# serine/arginine-rich splicing factor 1, putative (PBANKA_1232100) in Plasmodium berghei

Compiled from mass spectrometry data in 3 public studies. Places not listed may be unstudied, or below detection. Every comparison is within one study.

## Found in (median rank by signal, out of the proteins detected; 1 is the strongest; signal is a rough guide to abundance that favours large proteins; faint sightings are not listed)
  zygotes; rank 280 of 1200 (1 study)
  schizonts; rank 350 of 1800 (1 study)

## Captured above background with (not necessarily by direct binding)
  mCherry-PP1c pull-down vs wild-type control pull-down, in anti-RFP pull-downs from Plasmodium berghei ANKA schizonts: 2.1× (n=5)